cars-1 (Cysteine--tRNA ligase, cytoplasmic) in Caenorhabditis elegans

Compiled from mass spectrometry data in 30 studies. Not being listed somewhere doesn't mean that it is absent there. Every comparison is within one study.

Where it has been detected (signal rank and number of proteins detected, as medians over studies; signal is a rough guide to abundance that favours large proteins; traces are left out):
embryo  no. 280 of 1900 (1 study)
whole animal  no. 460 of 4700 (4 studies, 420 to 640)
young adult  no. 430 of 3000 (4 studies, 300 to 560)
whole organism  no. 520 of 4100 (6 studies, 400 to 740)
larva  no. 560 of 3300 (1 study)
whole body  no. 600 of 3300 (8 studies, middle half 500 to 720)
dauer larva  no. 580 of 3100 (1 study)
gonad  no. 550 of 2500 (1 study)
L4 larva  no. 630 of 1700 (1 study)
whole worm  no. 700 of 1400 (1 study)
adult worm  no. 940 of 2100 (1 study)
intestine  no. 1000 of 2100 (1 study)

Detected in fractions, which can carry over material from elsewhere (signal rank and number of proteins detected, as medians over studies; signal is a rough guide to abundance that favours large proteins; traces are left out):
whole animal, insoluble fraction  no. 420 of 3900 (1 study)
whole-animal lysate, insoluble fraction  no. 490 of 2700 (1 study)
whole animal, polysomes  no. 530 of 2900 (1 study)
whole-animal lysate, soluble fraction  no. 750 of 4000 (1 study)

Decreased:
day 6 vs day 0, wild type, in insoluble protein aggregates from Caenorhabditis elegans: 1.6x (n=3)
daf-2(e1370) vs wild type, both at day 15 of adulthood, in whole adult C. elegans worms: 1.7x (n=4)

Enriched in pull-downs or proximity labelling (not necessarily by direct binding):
Sip1 pull-down vs pre-immune serum control, at 20 °C, in antiserum co-immunoprecipitations from lysate of mixed-stage Caenorhabditis elegans worms: 3.5x (n=3)
Hsp16.2 pull-down vs pre-immune serum control, at 20 °C, in antiserum co-immunoprecipitations from lysate of mixed-stage Caenorhabditis elegans worms: 4.3x (n=3)

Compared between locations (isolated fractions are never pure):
gonad vs intestine, single-worm tissue, in Caenorhabditis elegans: 3x higher (n=6)
gonad vs intestine, tissue pooled from five worms, in Caenorhabditis elegans: 2.5x higher (n=4)
gonad vs intestine, in Caenorhabditis elegans: 12x higher (n=3)